# Rasgrf1, Ras-specific guanine nucleotide-releasing factor 1, Mus musculus

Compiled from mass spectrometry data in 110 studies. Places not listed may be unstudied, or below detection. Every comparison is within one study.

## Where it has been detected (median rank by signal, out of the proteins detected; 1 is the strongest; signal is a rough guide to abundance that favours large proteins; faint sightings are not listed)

primary neurons | #1100 of 9200 (1 study)
dentate gyrus | #1000 of 4700 (1 study)
thalamus | #1400 of 8800 (1 study)
midbrain | #1200 of 5100 (1 study)
dentate gyrus granule cell layer | #1300 of 3700 (1 study)
prefrontal cortex | #1800 of 5600 (4 studies, 1300 to 2700)
brain | #1800 of 5800 (31 studies, middle half 1300 to 2400)
spinal cord | #1800 of 5300 (2 studies, 1500 to 2100)
striatum | #2000 of 6100 (6 studies, 1500 to 3200)
cerebral cortex | #2000 of 5600 (12 studies, middle half 1500 to 2700)
hippocampal CA pyramidal cell layer | #1700 of 3800 (1 study)
brainstem | #2000 of 5000 (2 studies, 1700 to 2300)
hippocampus | #1900 of 4700 (32 studies, middle half 1600 to 2100)
hypothalamus | #2300 of 6200 (6 studies, 1400 to 2500)
ventral tegmental area | #1900 of 3200 (1 study)
nucleus accumbens | #2600 of 5400 (1 study)
cortex | #2500 of 4200 (1 study)
femur | #3300 of 6200 (1 study)
forebrain excitatory neurons | #2900 of 4700 (1 study)
forebrain | #3800 of 7600 (1 study)
cerebellum | #4000 of 6300 (4 studies, 2800 to 4400)
hippocampal neurons | #5000 of 8000 (1 study)

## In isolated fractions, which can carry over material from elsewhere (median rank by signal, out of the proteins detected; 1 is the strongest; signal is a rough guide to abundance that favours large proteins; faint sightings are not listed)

spinal cord, insoluble fraction | #640 of 3800 (1 study)
brain, membranes | #720 of 4600 (1 study)
cerebral cortex, synaptoneurosomes | #1600 of 8600 (1 study)
hippocampus, cytosol | #2100 of 7800 (1 study)
hippocampus, synaptosomes | #2200 of 8100 (1 study)
striatum, synaptosomes | #2200 of 7800 (1 study)
cerebral cortex, cytosol | #2300 of 8200 (1 study)
cerebral cortex, synaptosomes | #2400 of 8100 (1 study)

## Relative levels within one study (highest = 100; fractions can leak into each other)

brain 100, liver 62, kidney 41
brain 100, liver 31, kidney 26
hippocampus 100, tectum 89, septum 81, olfactory bulb 74, down to cerebellum 30

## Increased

brain of C57BL/6J mice; 4 weeks vs 1 week of age: 2.6-fold (n=9)
right ventricle of mice; Pkp2 conditional knockout vs control: 1.6-fold (n=5)

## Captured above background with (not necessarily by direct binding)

immunoprecipitates from mouse hippocampus extract; anti-α1 IP vs anti-Gria2/3 control IP: 2.6-fold (n=4)
immunoprecipitates from mouse olfactory bulb extract; anti-α1 IP vs anti-Gria2/3 control IP: 2.3-fold (n=4)
streptavidin pull-downs from somatosensory cortex of Tlx3-Cre mice (layer 5 IT neurons); PSD-targeted TurboID vs no TurboID: quantified only in Tlx3 PSD (n=2)
streptavidin pull-downs from somatosensory cortex of Sim1-Cre mice (layer 5 PT neurons); PSD-targeted TurboID vs no TurboID: quantified only in Sim1 PSD (n=2)

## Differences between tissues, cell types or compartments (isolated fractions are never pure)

Mus musculus; cerebellum vs frontal cortex: 2.3-fold lower (n=8)
Mus musculus; dorsal spinal cord vs dorsal root ganglia: quantified only in Spinal cord (n=6)
Mus musculus; kidney vs brain: 2.5-fold lower (n=2)
Mus musculus; kidney vs brain: 3.8-fold lower (n=2)
Mus musculus; liver vs brain: 1.6-fold lower (n=2)
Mus musculus; liver vs brain: 3.3-fold lower (n=2)

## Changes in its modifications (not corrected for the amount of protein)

S199 phosphorylation (P27671): cultured hippocampal neurons from mouse embryos (DIV21); high KCl (56 mM, 5 min) vs low KCl (5.6 mM, 5 min): 1.9-fold higher (n=4)
S199 phosphorylation (P27671): hippocampus of adult male C57BL/6N mice; pilocarpine-induced status epilepticus vs mock treatment, both 4 h after, diazepam given to both: 2.1-fold higher (n=4)
S199 phosphorylation (P27671): hippocampus of adult male C57BL/6N mice; pilocarpine-induced status epilepticus vs mock treatment, both 24 h after, diazepam given to both: 1.4-fold higher (n=4)
S485 phosphorylation (P27671): cortex of 4-6 week-old mice; TrkC D240A;D242A knock-in vs wild type: 1.3-fold higher (n=4)
S727 phosphorylation (P27671): cultured hippocampal neurons from mouse embryos (DIV21); high KCl (56 mM, 5 min) vs low KCl (5.6 mM, 5 min): 1.6-fold higher (n=4)
S736 phosphorylation (P27671): cultured hippocampal neurons from mouse embryos (DIV21); high KCl (56 mM, 5 min) vs low KCl (5.6 mM, 5 min): 1.4-fold lower (n=4)
S737 phosphorylation (P27671): hippocampus of adult male C57BL/6N mice; pilocarpine-induced status epilepticus vs mock treatment, both 4 h after, diazepam given to both: 1.3-fold lower (n=4)
S793 and/or S794 and/or T798 phosphorylation (P27671): liver of adult male fasted mice with inducible hepatocyte-specific Lkb1 deletion or Cre-negative Lkb1 flox littermate controls; hepatocyte Lkb1 knockout vs wild type, fasted: quantified only in Lkb1 KO fasted (n=4)
S837 phosphorylation (P27671): hippocampus of adult male C57BL/6N mice; pilocarpine-induced status epilepticus vs mock treatment, both 4 h after, diazepam given to both: 1.8-fold lower (n=4)
S837 phosphorylation (P27671): hippocampus of adult male C57BL/6N mice; pilocarpine-induced status epilepticus vs mock treatment, both 24 h after, diazepam given to both: 1.3-fold lower (n=4)
S845 phosphorylation (P27671): hippocampus of adult male C57BL/6N mice; pilocarpine-induced status epilepticus vs mock treatment, both 4 h after, diazepam given to both: 1.4-fold lower (n=4)